**Podocalyxin-like protein 2 (PODXL2), Homo sapiens**

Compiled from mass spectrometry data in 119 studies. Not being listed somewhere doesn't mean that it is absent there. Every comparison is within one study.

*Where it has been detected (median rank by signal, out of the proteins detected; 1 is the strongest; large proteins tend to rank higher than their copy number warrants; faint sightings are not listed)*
* cerebrospinal fluid | no. 480 of 1000 (15 studies, middle half 430 to 610)
* urine | no. 1100 of 2100 (4 studies, 950 to 1600)
* KCNR cells | no. 2400 of 8700 (1 study)
* Mast97 cells | no. 2600 of 8700 (1 study)
* iPSC-derived midbrain dopaminergic neurons | no. 2400 of 6800 (2 studies, 1500 to 3300)
* MAST109 cells | no. 3000 of 8700 (1 study)
* iPSC-derived neurons | no. 3100 of 7500 (2 studies, 2500 to 3800)
* iPSC-derived neural cells | no. 3400 of 8300 (1 study)
* hippocampal graft (Homo sapiens with Mus musculus) | no. 3200 of 7600 (1 study)
* prostate cancer cells | no. 2900 of 5800 (2 studies, 600 to 5200)
* pluripotent stem cell-derived neurons | no. 2400 of 4100 (1 study)
* 22Rv1 cells | no. 2700 of 5100 (1 study)
* medulloblastoma tumor | no. 3600 of 8300 (1 study)
* COR-L24 cells | no. 3700 of 8500 (1 study)
* cerebral organoids | no. 3400 of 6900 (2 studies, 3200 to 3600)
* iPSC-derived dopaminergic neurons | no. 4000 of 8800 (1 study)
* brain organoids (Homo sapiens with Oropouche virus) | no. 3100 of 5200 (1 study)
* cortical organoids | no. 3500 of 6100 (1 study)
* induced neurons | no. 4200 of 8100 (2 studies, 3800 to 4500)
* medulloblastoma | no. 4200 of 7700 (2 studies, 3600 to 4800)
* SK-N-BE(2) cells | no. 3600 of 5600 (1 study)
* TT cells | no. 4400 of 8100 (1 study)
* QBI-293 cells | no. 4200 of 7000 (1 study)
* HEK293T cells | no. 4200 of 6700 (4 studies, 2800 to 6000)
* PLB-985 cells | no. 4000 of 5900 (1 study)
* A673 cells | no. 4300 of 6300 (1 study)
* ARPE-19 cells | no. 5000 of 8300 (1 study)
* VCaP cells | no. 4600 of 7100 (1 study)
* SH-SY5Y cells | no. 5300 of 9000 (4 studies, 2800 to 6400)
* KYSE-270 cells | no. 5200 of 8300 (1 study)
* JJN-3 cells | no. 5300 of 8400 (1 study)
* induced pluripotent stem cells | no. 5200 of 8000 (1 study)
* RKO cells | no. 5100 of 7400 (1 study)
* D283 Med cells | no. 5800 of 9600 (1 study)
* HEK293 cells | no. 5500 of 8200 (7 studies, 3000 to 6800)
* SK-MEL-28 cells | no. 6400 of 11000 (1 study)
* Merkel cell carcinoma xenograft tumor (Homo sapiens with Mus musculus) | no. 6500 of 11000 (1 study)
* prefrontal cortex | no. 5900 of 8500 (1 study)
* T-REx-293 cells | no. 6200 of 8900 (1 study)

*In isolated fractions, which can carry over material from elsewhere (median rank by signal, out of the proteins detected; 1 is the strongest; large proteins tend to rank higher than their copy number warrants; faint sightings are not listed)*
* PANC-1 cells, cell surface | no. 90 of 1400 (1 study)
* MIA PaCa-2 cells, cell surface | no. 190 of 1300 (1 study)
* Kelly cells, plasma membrane | no. 360 of 3400 (1 study)
* SK-N-BE(2)-C cells, plasma membrane | no. 460 of 4900 (1 study)
* myeloma cell lines, cell surface | no. 210 of 850 (1 study)
* T128 cells, cell surface | no. 390 of 2800 (1 study)
* IMR-5 cells, plasma membrane | no. 510 of 4500 (1 study)
* NLF cells, plasma membrane | no. 520 of 4300 (1 study)
* RPMI 8226 cells, cell surface | no. 470 of 2900 (2 studies, 380 to 560)
* NB-EBC1 cells, plasma membrane | no. 700 of 5000 (1 study)
* NBL-S cells, plasma membrane | no. 790 of 4800 (1 study)
* MCF-7 cells, extracellular vesicles | no. 520 of 2000 (1 study)
* HEK293T cells, extracellular vesicles | no. 680 of 2500 (1 study)
* HEK293 cells, polysome fractions 11-20 | no. 650 of 2300 (1 study)
* SH-SY5Y cells, plasma membrane | no. 970 of 4600 (1 study)
* NGP cells, plasma membrane | no. 1100 of 5500 (1 study)
* LS1034 cells, culture medium | no. 1300 of 5700 (1 study)
* neuroblastoma xenograft, plasma membrane | no. 1200 of 4300 (1 study)

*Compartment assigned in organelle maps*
* endoplasmic reticulum, including peroxisome | HCC827 cells

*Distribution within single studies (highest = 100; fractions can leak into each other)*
* HCC1187 cells 100, BT-549 cells 91, HCC1569 cells 69, SK-BR-3 cells 67, down to HCC1937 cells 46
* BT-549 cells 100, HCC2157 cells 92, HCC1599 cells 65, MDA-MB-468 cells 49, down to MDA-MB-453 cells 29
* COR-L24 cells 100, TT cells 59, KYSE-270 cells 32, SU.86.86 cells 4

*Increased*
* myelomeningocele vs healthy fetuses, in amniotic fluid supernatant from human fetal pregnancies: 1.8× (n=18)
* term vs second trimester gestation, in extracellular vesicles isolated from human amniotic fluid: 3.8× (n=6)
* alpha variant SARS-CoV-2 (7 days) vs not infected, in human Calu-3 lung adenocarcinoma cells: 1.6× (n=3)
* day 43 vs day 0 of differentiation, in human cerebral organoids derived from stem cells: 1.7× (n=4)
* day 70 vs day 0 of differentiation, in human cerebral organoids derived from stem cells: 2.7× (n=4)
* day 120 vs day 0 of differentiation, in human cerebral organoids derived from stem cells: 2.8× (n=4)
* cortical organoids (IDMA medium) vs undifferentiated iPSCs, in 10-week cortical organoids differentiated from human induced pluripotent stem cells vs human induced pluripotent stem cells (UCLiOO017-A-1 line): quantified only in IDMA organoid (n=3)
* LYN knockout vs wild type, in secreted proteins in serum-free conditioned medium of human HS-5 bone marrow stromal cells: quantified only in LYN KO (n=3)
* Ngn2-induced neurons (18 days) vs hiPSCs, in human hiPSC-derived Ngn2-induced neurons vs human hiPSCs: quantified only in iN neurons (n=2)
* day 6 vs day 0 of neuronal differentiation, in H9 human embryonic stem cells differentiating into induced neurons by NGN2 induction: 2.1× (n=2)
* day 8 vs day 0 of neuronal differentiation, in H9 human embryonic stem cells differentiating into induced neurons by NGN2 induction: 3.4× (n=2)
* day 10 vs day 0 of neuronal differentiation, in H9 human embryonic stem cells differentiating into induced neurons by NGN2 induction: 4.5× (n=2)
* day 12 vs day 0 of neuronal differentiation, in H9 human embryonic stem cells differentiating into induced neurons by NGN2 induction: 4.9× (n=2)
* 9 days of differentiation vs undifferentiated iPSCs, in human iPSC-derived NGN2-induced glial-free excitatory neurons (igNeurons) differentiated from iPSCs: 5.3× (n=3)
* day 40 neurons vs undifferentiated iPSCs, in human iPSC-derived NGN2-induced glial-free excitatory neurons (igNeurons) differentiated from iPSCs: 6.3× (n=3)
* day 7 of neuronal induction vs undifferentiated iPSCs, in human iPSC-derived cells carrying doxycycline-inducible NGN2, cultured feeder-free: 4.3× (n=3)
* day 14 of neuronal induction vs undifferentiated iPSCs, in human iPSC-derived cells carrying doxycycline-inducible NGN2, cultured feeder-free: 5.9× (n=3)
* day 7 of neuronal differentiation vs undifferentiated iPSCs, in human KOLF2.1J iPSCs differentiated into neurons in culture: 1.6× (n=5)
* day 10 of neuronal differentiation vs undifferentiated iPSCs, in human KOLF2.1J iPSCs differentiated into neurons in culture: 3× (n=5)
* day 14 of neuronal differentiation vs undifferentiated iPSCs, in human KOLF2.1J iPSCs differentiated into neurons in culture: 3.8× (n=5)
* day 21 of neuronal differentiation vs undifferentiated iPSCs, in human KOLF2.1J iPSCs differentiated into neurons in culture: 5.6× (n=5)
* day 28 of neuronal differentiation vs undifferentiated iPSCs, in human KOLF2.1J iPSCs differentiated into neurons in culture: 3.8× (n=5)
* ATP6V1E1 knockdown vs non-targeting control, in lysosomes isolated by Lyso-IP from human K562 CRISPRi cells (total lysosomal extract): 1.7× (n=3)
* large cell neuroendocrine carcinoma vs adenocarcinoma, in early-stage non-small cell lung cancer tumours: 1.7× (n=10)
* STARD7 shRNA knockdown vs control shRNA, in human MCF7 breast cancer cells: 2.2× (n=3)
* doxycycline-induced EWSR1-FLI1 knockdown vs untreated, in human MHH-ES-1 Ewing sarcoma cells with doxycycline-inducible EWSR1-FLI1 shRNA: 2.3× (n=3)
* day 8 vs day 0 of neuronal induction, 2D culture, in human ReNcell neural stem cells differentiated into neurons: 1.6× (n=2)
* day 18 vs day 0 of neuronal induction, 2D culture, in human ReNcell neural stem cells differentiated into neurons: 2× (n=2)
* differentiated vs undifferentiated, wild type, in human SH-SY5Y neuroblastoma cells: 1.9× (n=3)
* retinoic acid in 10% FBS for 6 days vs undifferentiated, in human SH-SY5Y neuroblastoma cells: 2.9× (n=3)
* retinoic acid then retinoic acid plus TPA in 10% FBS for 6 days vs undifferentiated, in human SH-SY5Y neuroblastoma cells: 2× (n=3)
* differentiation for 10 days vs undifferentiated, wild type, in human SH-SY5Y neuroblastoma cells: 2.5× (n=3)

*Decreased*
* prototypic OROV BeAn infection vs mock, in brain organoids derived from human induced pluripotent stem cells: quantified only in Mock (n=3)
* novel reassortant OROV infection vs mock, in brain organoids derived from human induced pluripotent stem cells: quantified only in Mock (n=3)
* AAV5 triple transfection (72 h) vs mock transfection, in human FreeStyle 293-F (HEK293) suspension cells: 2.7× (n=3)
* hypoxia (1% O2, 1 week) vs normoxia (21% O2), in human HEK293 wild-type cells: 2× (n=3)
* chronic heat stress 39 °C for 1 day vs 37 °C, wild type, in human HEK293T cells: 2.1× (n=3)
* chronic heat stress 39 °C for 1 day vs 37 °C, Hsp90α knockout, in human HEK293T cells: 1.5× (n=3)
* chronic heat stress 39 °C for 4 days vs 37 °C, Hsp90α knockout, in human HEK293T cells: 2.2× (n=3)
* chronic heat stress 39 °C for 1 day vs 37 °C, Hsp90β knockout, in human HEK293T cells: 1.7× (n=3)
* 10-fold excess cysteine vs complete medium (24 h), in human HEK293T cells: 1.6× (n=4)
* MG132 vs DMSO in complete medium, in human HEK293T cells: 2.1× (n=4)
* MG132 vs DMSO in cysteine-free medium, in human HEK293T cells: 3.3× (n=4)
* MLN4924 vs DMSO in cysteine-free medium, in human HEK293T cells: 1.5× (n=4)
* MARCHF6 knockout vs non-targeting control, in human HEK293T cells: 1.5× (n=3)
* HCMV lacking UL148 and UL148D vs wild-type HCMV, in cell surface of human HF-TERT fibroblasts infected with HCMV for 72 h: 2.5× (n=2)
* narciclasine (24 h) vs DMSO, in human HMC3 microglial cells: 2.3× (n=3)
* 10 nM R1881 vs ethanol vehicle, in human LNCaP cells grown in charcoal-stripped serum medium: quantified only in vehicle (n=3)
* CL1-5 cell line vs CL1-0 cell line, in membrane proteins from human lung adenocarcinoma cell lines: 1.5× (n=3)
* tamoxifen-resistant (TAMR) vs parental, both serum-starved and unstimulated, in human MCF7 breast cancer cells: 1.7× (n=3)
* palbociclib (7 days) vs DMSO, in serum-free culture medium of human MDA-MB-231 breast cancer cells: 1.6× (n=3)
* BCL2 inhibitor (72 h) vs DMSO, in human high-grade serous ovarian cancer cells: 3× (n=3)
* SW620 vs SW480 cells, in human SW620 colorectal adenocarcinoma cells vs human SW480 colorectal adenocarcinoma cells: 1.4× (n=3)
* temozolomide for 21 days vs untreated, in human U251 glioblastoma cells under continuous temozolomide treatment: 1.6× (n=5)
* 1 nM R1881 for 14 h vs DMSO, in human VCaP prostate cancer cells after 2 days in hormone-deprived medium: 2× (n=3)
* 1 nM R1881 for 28 h vs DMSO, in human VCaP prostate cancer cells after 2 days in hormone-deprived medium: 1.6× (n=3)

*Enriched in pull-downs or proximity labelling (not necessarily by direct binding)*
* TurboID-CFTR WT pull-down vs non-transfected cells, in streptavidin pull-downs of biotinylated proteins from human HEK293 cells: quantified only in TurboID-CFTR WT (n=4)
* TurboID-TMEM192 vs cytosolic TurboID-NES, both after starvation and replenishment, in streptavidin pull-downs of biotinylated proteins from human Flp-In T-REx 293 cells expressing TurboID fusions: quantified only in TMEM192 replenished (n=3)
* GlcNAz labeling vs no GlcNAz, in GlcNAz click-chemistry pull-downs from human HEK293T cells: 6.3× (n=3)
* biotinylated glycoproteins vs non-biotinylated background, parental cells, in cell surface of human 293T cells: 170× (n=4)
* biotinylated glycoproteins vs non-biotinylated background, TECPR2 mutant cells, in cell surface of human 293T cells: 180× (n=4)
* Af1521 beads vs empty beads, with wild-type PARP14 expressed, in Af1521 macrodomain pull-downs from human HEK293T cells expressing YFP-PARP14 vs empty control-bead pull-downs from human HEK293T cells expressing YFP-PARP14: 2.6× (n=5, technical repeats)
* StcE E447D pull-down vs unenriched lysate, in StcE E447D mucin pull-downs from human K562 leukemia cell lysate vs human K562 leukemia cell lysate: 790× (n=3)
* StcE E447D pull-down vs unenriched lysate, in StcE E447D mucin pull-downs from human OVCAR-3 ovarian cancer cell lysate vs human OVCAR-3 ovarian cancer cell lysate: 710× (n=3)
* StcE E447D pull-down vs unenriched lysate, in StcE E447D mucin pull-downs from human SK-BR-3 breast cancer cell lysate vs human SK-BR-3 breast cancer cell lysate: 3100× (n=3)

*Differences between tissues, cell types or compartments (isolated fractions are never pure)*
* extracellular vesicles vs input CSF, in Homo sapiens cerebrospinal fluid: 3.9× lower (n=2, technical repeats)
* supermeres vs extracellular vesicle pellet, 2D culture, in conditioned medium of human DiFi colorectal cancer cells: quantified only in Supermere 2D (n=3)

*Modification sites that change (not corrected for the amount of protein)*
* K533 ubiquitination (GlyGly-Lys) (Q9NZ53): SARS-CoV-2 infection (24 h) vs mock, in human A549-ACE2 cells: 4.5× higher (n=4)
* S570 phosphorylation (Q9NZ53): 30 min anti-IgM stimulation vs unstimulated, both with DMSO solvent, in human BL-2 Burkitt lymphoma cells: 1.5× higher (n=2)
* S596 phosphorylation (Q9NZ53): HBSS starvation (1 h) vs fed DMEM, in human A549 cells: 1.6× lower (n=6)
* S596 phosphorylation (Q9NZ53): DYRK1A(WT)-SFB overexpression vs parental, in human RPE-1 retinal pigment epithelial cells: 1.7× higher (n=4)
* S596 phosphorylation (Q9NZ53): kinase-dead DYRK1A(K188R)-SFB vs wild-type DYRK1A-SFB overexpression, in human RPE-1 retinal pigment epithelial cells: 2.7× lower (n=4)
* S596 phosphorylation (Q9NZ53): 4 days vs 0 min of differentiation, in human pluripotent stem cells differentiating into cerebral organoids: 1.5× higher (n=4)
* S596 phosphorylation (Q9NZ53): 8 days vs 0 min of differentiation, in human pluripotent stem cells differentiating into cerebral organoids: 2× higher (n=4)
* S596 phosphorylation (Q9NZ53): LB-100 (4 µM, 12 h) vs untreated, in human SW-480 colorectal adenocarcinoma cells: 2.3× lower (n=4)